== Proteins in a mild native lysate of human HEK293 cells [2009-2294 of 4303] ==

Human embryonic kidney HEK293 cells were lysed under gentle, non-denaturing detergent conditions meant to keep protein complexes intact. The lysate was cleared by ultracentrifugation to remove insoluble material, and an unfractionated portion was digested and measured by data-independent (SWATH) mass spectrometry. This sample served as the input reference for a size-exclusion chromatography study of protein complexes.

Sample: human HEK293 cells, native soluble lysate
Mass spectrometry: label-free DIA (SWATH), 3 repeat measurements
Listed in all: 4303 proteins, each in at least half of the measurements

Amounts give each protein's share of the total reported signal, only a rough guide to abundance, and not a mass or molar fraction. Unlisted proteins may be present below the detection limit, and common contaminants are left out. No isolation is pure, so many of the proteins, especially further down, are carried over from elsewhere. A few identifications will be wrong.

GPD1L [Q8N335]: 67 ppm, known location: cytoplasm; LZIC [Q8WZA0]: 67 ppm; PEX14 [O75381]: 67 ppm, known location: peroxisome; SURF6 [O75683]: 66 ppm, known location: nucleus and nucleoplasm; ALG5 [Q9Y673]: 66 ppm, known location: endoplasmic reticulum; RAI14 [Q9P0K7]: 66 ppm, known location: cytoplasm and cytoskeleton; TACC3 [Q9Y6A5]: 66 ppm, known location: cytoplasm and cytoskeleton; PFDN4 [Q9NQP4]: 66 ppm, known location: nucleus and cytoplasm; NIBAN2 [Q96TA1]: 66 ppm, known location: cytoplasm and cytosol; VPS4B [O75351]: 66 ppm, known location: late endosome membrane; PIH1D1 [Q9NWS0]: 66 ppm, known location: nucleus; PAFAH1B1 [P43034]: 66 ppm, known location: cytoplasm and cytoskeleton; TMT1A [Q9H8H3]: 66 ppm, known location: lipid droplet and endoplasmic reticulum; DDX54 [Q8TDD1]: 66 ppm, known location: nucleus and nucleolus; NDUFB3 [O43676]: 66 ppm, known location: mitochondrion; SNAP29 [O95721]: 66 ppm, known location: cytoplasm and Golgi; BRK1 [Q8WUW1]: 66 ppm, known location: cytoplasm and cytoskeleton; CDK5 [Q00535]: 66 ppm, known location: cytoplasm and nucleus; AP2A2 [O94973]: 66 ppm, known location: cell membrane and membrane; FADS2 [O95864]: 65 ppm, known location: endoplasmic reticulum.
ATP6V1F [Q16864]: 65 ppm, known location: cytoplasmic vesicle and secretory vesicle; CORO7 [P57737]: 65 ppm, known location: Golgi and cytoplasmic vesicle; CRMP1 [Q14194]: 65 ppm, known location: cytoplasm and cytoskeleton; MRPL46 [Q9H2W6]: 65 ppm, known location: mitochondrion; NT5DC2 [Q9H857]: 65 ppm, known location: cytoplasm; CLCC1 [Q96S66]: 65 ppm, known location: endoplasmic reticulum; MRPL23 [Q16540]: 65 ppm, known location: mitochondrion; PRPF3 [O43395]: 65 ppm, known location: nucleus; GABPA [Q06546]: 65 ppm, known location: nucleus; CARM1 [Q86X55]: 65 ppm, known location: nucleus and cytoplasm; RAB31 [Q13636]: 65 ppm, known location: Golgi and early endosome; LARS2 [Q15031]: 65 ppm, known location: mitochondrion; MRPS15 [P82914]: 64 ppm, known location: mitochondrion; CCDC43 [Q96MW1]: 64 ppm; GCLM [P48507]: 64 ppm; PTGES2 [Q9H7Z7]: 64 ppm, known location: Golgi and cytoplasm; ABCB7 [O75027]: 64 ppm, known location: mitochondrion; PES1 [O00541]: 64 ppm, known location: nucleus and nucleolus; NDUFB6 [O95139]: 64 ppm, known location: mitochondrion; MBD3 [O95983]: 64 ppm, known location: nucleus and chromosome.
PEX19 [P40855]: 64 ppm, known location: cytoplasm and peroxisome; PDHA2 [P29803]: 64 ppm, known location: mitochondrion; PDXDC1 [Q6P996]: 64 ppm; UFM1 [P61960]: 64 ppm, known location: nucleus and cytoplasm; BCKDK [O14874]: 64 ppm, known location: mitochondrion; DNASE2 [O00115]: 64 ppm, known location: lysosome; NECTIN2 [Q92692]: 64 ppm, known location: cell membrane; SAMD4B [Q5PRF9]: 64 ppm, known location: cytoplasm and nucleus; MRPS6 [P82932]: 64 ppm, known location: mitochondrion; EHD1 [Q9H4M9]: 64 ppm, known location: recycling endosome membrane and early endosome membrane; BAG3 [O95817]: 64 ppm, known location: nucleus and cytoplasm; HEATR3 [Q7Z4Q2]: 64 ppm; CTBP1 [Q13363]: 64 ppm, known location: cytoplasm and nucleus; VAMP8 [Q9BV40]: 64 ppm, known location: lysosome and early endosome membrane; ARL6IP5 [O75915]: 64 ppm, known location: endoplasmic reticulum and cell membrane; MAST2 [Q6P0Q8]: 63 ppm, known location: cytoplasm and cytoskeleton; MICALL1 [Q8N3F8]: 63 ppm, known location: recycling endosome membrane and late endosome membrane; FLNC [Q14315]: 63 ppm, known location: cytoplasm and membrane; RAB4A [P20338]: 63 ppm, known location: membrane and cytoplasm; CTR9 [Q6PD62]: 63 ppm, known location: nucleus.
DDX56 [Q9NY93]: 63 ppm, known location: nucleus and nucleolus; BCL2L13 [Q9BXK5]: 63 ppm, known location: mitochondrion and nucleus; RAP1GDS1 [P52306]: 63 ppm, known location: cytoplasm and cytosol; MRPL15 [Q9P015]: 63 ppm, known location: mitochondrion; MRPL45 [Q9BRJ2]: 63 ppm, known location: mitochondrion; CARHSP1 [Q9Y2V2]: 63 ppm, known location: cytoplasm and p-body; NPC2 [P61916]: 63 ppm, known location: secreted and endoplasmic reticulum; GINS3 [Q9BRX5]: 63 ppm, known location: nucleus and chromosome; PMM2 [O15305]: 63 ppm, known location: cytoplasm; FBL [P22087]: 63 ppm, known location: nucleus and nucleolus; HNRNPA0 [Q13151]: 63 ppm, known location: nucleus; CHMP4A [Q9BY43]: 63 ppm, known location: cytoplasmic vesicle membrane and late endosome membrane; AAMP [Q13685]: 63 ppm, known location: cell membrane and cytoplasm; UBXN1 [Q04323]: 63 ppm, known location: cytoplasm; UTRN [P46939]: 62 ppm, known location: postsynaptic cell membrane and cytoplasm; CC2D1A [Q6P1N0]: 62 ppm, known location: cytoplasm and nucleus; GALE [Q14376]: 62 ppm; KLC4 [Q9NSK0]: 62 ppm, known location: cytoplasm and cytoskeleton; ERGIC1 [Q969X5]: 62 ppm, known location: endoplasmic reticulum and Golgi; RMDN1 [Q96DB5]: 62 ppm, known location: cytoplasm and cytoskeleton.
PRPSAP1 [Q14558]: 62 ppm; MPRIP [Q6WCQ1]: 62 ppm, known location: cytoplasm and cytoskeleton; ECSIT [Q9BQ95]: 62 ppm, known location: cytoplasm and nucleus; CHMP2A [O43633]: 62 ppm, known location: late endosome membrane and nucleus; PUM1 [Q14671]: 62 ppm, known location: cytoplasm and p-body; MRPL50 [Q8N5N7]: 62 ppm, known location: mitochondrion; NELFE [P18615]: 62 ppm, known location: nucleus and chromosome; DPY30 [Q9C005]: 62 ppm, known location: nucleus and Golgi; RAB11FIP1 [Q6WKZ4]: 61 ppm, known location: recycling endosome and cytoplasmic vesicle; PEG10 [Q86TG7]: 61 ppm, known location: extracellular vesicle membrane and cytoplasm; GNPNAT1 [Q96EK6]: 61 ppm, known location: Golgi and endosome membrane; TNPO2 [O14787]: 61 ppm, known location: cytoplasm and nucleus; EBNA1BP2 [Q99848]: 61 ppm, known location: nucleus and nucleolus; ERGIC3 [Q9Y282]: 61 ppm, known location: endoplasmic reticulum and Golgi; PRAF2 [O60831]: 61 ppm, known location: endosome membrane; NOC4L [Q9BVI4]: 61 ppm, known location: nucleus and nucleolus; LIN7C [Q9NUP9]: 61 ppm, known location: cell membrane and basolateral cell membrane; AARSD1 [Q9BTE6]: 61 ppm, known location: cytoplasm; LPCAT1 [Q8NF37]: 61 ppm, known location: endoplasmic reticulum and Golgi; CPSF2 [Q9P2I0]: 61 ppm, known location: nucleus.
KRT20 [P35900]: 61 ppm, known location: cytoplasm; CZIB [Q9NWV4]: 61 ppm; CTNNBL1 [Q8WYA6]: 61 ppm, known location: nucleus and cytoplasm; RPS27A [P62979]: 60 ppm, known location: cytoplasm and nucleus; SLC35B2 [Q8TB61]: 60 ppm, known location: Golgi; WDR18 [Q9BV38]: 60 ppm, known location: nucleus and nucleolus; MRPL4 [Q9BYD3]: 60 ppm, known location: mitochondrion; NRBP1 [Q9UHY1]: 60 ppm, known location: cytoplasm and cell cortex; MPDU1 [O75352]: 60 ppm, known location: membrane; CNN2 [Q99439]: 60 ppm; COG4 [Q9H9E3]: 60 ppm, known location: cytoplasm and cytosol; KDM3B [Q7LBC6]: 60 ppm, known location: nucleus; PPOX [P50336]: 60 ppm, known location: mitochondrion; ENY2 [Q9NPA8]: 60 ppm, known location: nucleus and nucleoplasm; SNRPD1 [P62314]: 60 ppm, known location: cytoplasm and cytosol; BBOX1 [O75936]: 60 ppm, known location: cytoplasm; TSC2 [P49815]: 60 ppm, known location: lysosome and cytoplasm; METAP2 [P50579]: 60 ppm, known location: cytoplasm; SLC2A1 [P11166]: 60 ppm, known location: cell membrane and melanosome; TMOD3 [Q9NYL9]: 60 ppm, known location: cytoplasm and cytoskeleton.
EARS2 [Q5JPH6]: 60 ppm, known location: mitochondrion; BRAT1 [Q6PJG6]: 60 ppm, known location: nucleus and cytoplasm; TMEM65 [Q6PI78]: 59 ppm, known location: cell membrane and mitochondrion; NDUFS6 [O75380]: 59 ppm, known location: mitochondrion; NCOA5 [Q9HCD5]: 59 ppm, known location: nucleus; USP10 [Q14694]: 59 ppm, known location: cytoplasm and nucleus; GTPBP4 [Q9BZE4]: 59 ppm, known location: nucleus and nucleolus; APPL1 [Q9UKG1]: 59 ppm, known location: early endosome membrane and nucleus; TOR1AIP2 [Q8NFQ8]: 59 ppm, known location: endoplasmic reticulum and nucleus; GATAD2B [Q8WXI9]: 59 ppm, known location: nucleus and chromosome; EMC6 [Q9BV81]: 59 ppm, known location: endoplasmic reticulum; VAMP7 [P51809]: 59 ppm, known location: cytoplasmic vesicle and secretory vesicle membrane; VPS4A [Q9UN37]: 59 ppm, known location: late endosome membrane and midbody; NME3 [Q13232]: 59 ppm, known location: mitochondrion and cytoplasm; TTC4 [O95801]: 58 ppm, known location: nucleus and nucleoplasm; GTF3C1 [Q12789]: 58 ppm, known location: nucleus; VKORC1L1 [Q8N0U8]: 58 ppm, known location: endoplasmic reticulum; COQ9 [O75208]: 58 ppm, known location: mitochondrion; LSM6 [P62312]: 58 ppm, known location: cytoplasm and nucleus; RBBP9 [O75884]: 58 ppm.
CRK [P46108]: 58 ppm, known location: cytoplasm and cell membrane; TMEM11 [P17152]: 58 ppm, known location: mitochondrion; QSOX2 [Q6ZRP7]: 58 ppm, known location: membrane and secreted; ANAPC1 [Q9H1A4]: 58 ppm; P50224: 58 ppm; GBA1 [P04062]: 58 ppm, known location: lysosome; SNX12 [Q9UMY4]: 58 ppm, known location: membrane; HTATIP2 [Q9BUP3]: 58 ppm, known location: cytoplasm; LYRM7 [Q5U5X0]: 58 ppm, known location: mitochondrion; RPL28 [P46779]: 58 ppm, known location: cytoplasm; LNPEP [Q9UIQ6]: 58 ppm, known location: cell membrane and secreted; GSN [P06396]: 58 ppm, known location: cytoplasm and cytoskeleton; PRPF4 [O43172]: 58 ppm, known location: nucleus; L2HGDH [Q9H9P8]: 58 ppm, known location: mitochondrion; NDUFB5 [O43674]: 58 ppm, known location: mitochondrion; STAT3 [P40763]: 58 ppm, known location: cytoplasm and nucleus; COA7 [Q96BR5]: 57 ppm, known location: mitochondrion; PDCD2L [Q9BRP1]: 57 ppm; YTHDC2 [Q9H6S0]: 57 ppm, known location: cytoplasm and perinuclear region; ERO1B [Q86YB8]: 57 ppm, known location: endoplasmic reticulum.
CORO1B [Q9BR76]: 57 ppm, known location: cytoplasm and cytoskeleton; DCAKD [Q8WVC6]: 57 ppm; GLDC [P23378]: 57 ppm, known location: mitochondrion; DCPS [Q96C86]: 57 ppm, known location: cytoplasm and nucleus; RHOG [P84095]: 57 ppm, known location: cell membrane; UBQLN2 [Q9UHD9]: 57 ppm, known location: cytoplasm and nucleus; ASPSCR1 [Q9BZE9]: 57 ppm, known location: endomembrane system and endoplasmic reticulum; CDK6 [Q00534]: 57 ppm, known location: cytoplasm and nucleus; REEP3 [Q6NUK4]: 57 ppm, known location: endoplasmic reticulum; PRKAR1B [P31321]: 57 ppm, known location: cell membrane; NOP2 [P46087]: 57 ppm, known location: nucleus and nucleolus; GCDH [Q92947]: 56 ppm, known location: mitochondrion; STAMBP [O95630]: 56 ppm, known location: nucleus and membrane; JPT2 [Q9H910]: 56 ppm, known location: cytoplasm and nucleus; CARMIL1 [Q5VZK9]: 56 ppm, known location: cytoplasm and cytoskeleton; WDR44 [Q5JSH3]: 56 ppm, known location: cytoplasm and cytosol; LTV1 [Q96GA3]: 56 ppm, known location: cytoplasm; TMEM167A [Q8TBQ9]: 56 ppm, known location: Golgi; COG6 [Q9Y2V7]: 56 ppm, known location: Golgi; MEPCE [Q7L2J0]: 56 ppm, known location: nucleus.
PAM16 [Q9Y3D7]: 56 ppm, known location: mitochondrion; GNA13 [Q14344]: 56 ppm, known location: cell membrane and melanosome; PRPF31 [Q8WWY3]: 56 ppm, known location: nucleus and cajal body; CDC23 [Q9UJX2]: 56 ppm; APIP [Q96GX9]: 56 ppm, known location: cytoplasm; TXNRD2 [Q9NNW7]: 56 ppm, known location: mitochondrion; DUSP3 [P51452]: 56 ppm, known location: nucleus and cytoplasm; GNL2 [Q13823]: 55 ppm, known location: nucleus and nucleolus; ZNF598 [Q86UK7]: 55 ppm, known location: cytoplasm and cytosol; MRPL11 [Q9Y3B7]: 55 ppm, known location: mitochondrion; SMARCE1 [Q969G3]: 55 ppm, known location: nucleus; APP [P05067]: 55 ppm, known location: cell membrane and membrane; CIAO1 [O76071]: 55 ppm, known location: cytoplasm; GIGYF2 [Q6Y7W6]: 55 ppm; LMF2 [Q9BU23]: 55 ppm, known location: endoplasmic reticulum; ARHGEF2 [Q92974]: 55 ppm, known location: cytoplasm and cytoskeleton; PPP4R2 [Q9NY27]: 55 ppm, known location: cytoplasm and cytoskeleton; FAR1 [Q8WVX9]: 55 ppm, known location: peroxisome; MGST1 [P10620]: 55 ppm, known location: endoplasmic reticulum and mitochondrion; ARMT1 [Q9H993]: 55 ppm.
SCD [O00767]: 55 ppm, known location: endoplasmic reticulum; LSM4 [Q9Y4Z0]: 55 ppm, known location: nucleus; LCLAT1 [Q6UWP7]: 55 ppm, known location: endoplasmic reticulum; SCO2 [O43819]: 55 ppm, known location: mitochondrion; MTR [Q99707]: 55 ppm, known location: cytoplasm; LASP1 [Q14847]: 55 ppm, known location: cytoplasm and cell cortex; PABPN1 [Q86U42]: 55 ppm, known location: nucleus and cytoplasm; PRAM1 [Q96QH2]: 55 ppm; PYGM [P11217]: 54 ppm; AP2M1 [Q96CW1]: 54 ppm, known location: cell membrane and membrane; STK24 [Q9Y6E0]: 54 ppm, known location: cytoplasm and nucleus; ZPR1 [O75312]: 54 ppm, known location: nucleus and nucleolus; AUP1 [Q9Y679]: 54 ppm, known location: endoplasmic reticulum and lipid droplet; ATAD3B [Q5T9A4]: 54 ppm, known location: mitochondrion; NDUFB8 [O95169]: 54 ppm, known location: mitochondrion; SPCS1 [Q9Y6A9]: 54 ppm, known location: endoplasmic reticulum; MRPL49 [Q13405]: 54 ppm, known location: mitochondrion; POLR3A [O14802]: 54 ppm, known location: nucleus and cytoplasm; NDUFA12 [Q9UI09]: 54 ppm, known location: mitochondrion; MPZL1 [O95297]: 54 ppm, known location: membrane.
RBM17 [Q96I25]: 54 ppm, known location: nucleus; MRPS33 [Q9Y291]: 54 ppm, known location: mitochondrion; SPCS3 [P61009]: 54 ppm, known location: endoplasmic reticulum; CNOT9 [Q92600]: 54 ppm, known location: nucleus and cytoplasm; SPR [P35270]: 54 ppm, known location: cytoplasm; ARIH1 [Q9Y4X5]: 54 ppm, known location: cytoplasm and nucleus; CHD1L [Q86WJ1]: 53 ppm, known location: nucleus and chromosome; PRKACB [P22694]: 53 ppm, known location: cytoplasm and cell membrane; SDF4 [Q9BRK5]: 53 ppm, known location: Golgi and cytoplasm; EIF2B2 [P49770]: 53 ppm, known location: cytoplasm and cytosol; USP24 [Q9UPU5]: 53 ppm; PGGT1B [P53609]: 53 ppm; PSMG1 [O95456]: 53 ppm, known location: cytoplasm and endoplasmic reticulum; PARD3 [Q8TEW0]: 53 ppm, known location: cytoplasm and endomembrane system; TERF2IP [Q9NYB0]: 53 ppm, known location: nucleus and cytoplasm; PTRH2 [Q9Y3E5]: 53 ppm, known location: mitochondrion; NUP107 [P57740]: 53 ppm, known location: nucleus and nuclear pore complex; PPP1CB [P62140]: 53 ppm, known location: cytoplasm and nucleus; HGH1 [Q9BTY7]: 53 ppm; SERPINA3 [P01011]: 53 ppm, known location: secreted.
SCRN3 [Q0VDG4]: 53 ppm; LYPLAL1 [Q5VWZ2]: 53 ppm, known location: cytoplasm and cytosol; CSTF2T [Q9H0L4]: 53 ppm, known location: nucleus; FAM50B [Q9Y247]: 53 ppm; ARG2 [P78540]: 53 ppm, known location: mitochondrion; NDC1 [Q9BTX1]: 53 ppm, known location: nucleus and nuclear pore complex; GOLGA5 [Q8TBA6]: 53 ppm, known location: Golgi; PDHX [O00330]: 53 ppm, known location: mitochondrion; COQ7 [Q99807]: 53 ppm, known location: mitochondrion and nucleus; SEPTIN8 [Q92599]: 53 ppm, known location: cytoplasm and cytoskeleton; CASK [O14936]: 53 ppm, known location: nucleus and cytoplasm; MOB1B [Q7L9L4]: 52 ppm, known location: cytoplasm and nucleus; S100A13 [Q99584]: 52 ppm, known location: cytoplasm and secreted; FTO [Q9C0B1]: 52 ppm, known location: nucleus and cytoplasm; NUFIP2 [Q7Z417]: 52 ppm, known location: nucleus and cytoplasm; GSK3A [P49840]: 52 ppm; RAB34 [Q9BZG1]: 52 ppm, known location: cytoplasm and Golgi; GTF2B [Q00403]: 52 ppm, known location: nucleus and chromosome; PITHD1 [Q9GZP4]: 52 ppm, known location: cytoplasm; CDC16 [Q13042]: 52 ppm, known location: cytoplasm and cytoskeleton.
MCRIP1 [C9JLW8]: 52 ppm, known location: nucleus and cytoplasm; NELFA [Q9H3P2]: 52 ppm, known location: nucleus; NDUFB11 [Q9NX14]: 52 ppm, known location: mitochondrion; LACTB2 [Q53H82]: 52 ppm, known location: mitochondrion; SNX27 [Q96L92]: 52 ppm, known location: early endosome membrane and cytoplasm; CLIP1 [P30622]: 52 ppm, known location: cytoplasm and cytoskeleton; NIF3L1 [Q9GZT8]: 52 ppm, known location: cytoplasm and nucleus; NUP188 [Q5SRE5]: 52 ppm, known location: nucleus and nuclear pore complex; CUL4A [Q13619]: 52 ppm; NIPBL [Q6KC79]: 52 ppm, known location: nucleus and chromosome; UNC119B [A6NIH7]: 52 ppm, known location: cell projection and cilium; XRCC1 [P18887]: 51 ppm, known location: nucleus and chromosome; MPP1 [Q00013]: 51 ppm, known location: cell membrane and cell projection; CCDC51 [Q96ER9]: 51 ppm, known location: mitochondrion; EIF2B5 [Q13144]: 51 ppm, known location: cytoplasm and cytosol; PIPSL [A2A3N6]: 51 ppm, known location: cytoplasm; EPN1 [Q9Y6I3]: 51 ppm, known location: cytoplasm and cell membrane; CASP7 [P55210]: 51 ppm, known location: cytoplasm and cytosol; MRPS14 [O60783]: 51 ppm, known location: mitochondrion; RNASET2 [O00584]: 51 ppm, known location: secreted and lysosome.
RNASEH2B [Q5TBB1]: 51 ppm, known location: nucleus; USP15 [Q9Y4E8]: 51 ppm, known location: cytoplasm and nucleus; ATP6V1H [Q9UI12]: 51 ppm, known location: cytoplasmic vesicle and clathrin-coated vesicle membrane; ATP1A4 [Q13733]: 51 ppm, known location: cell membrane; EXOC2 [Q96KP1]: 51 ppm, known location: midbody and midbody ring; TYSND1 [Q2T9J0]: 51 ppm, known location: peroxisome.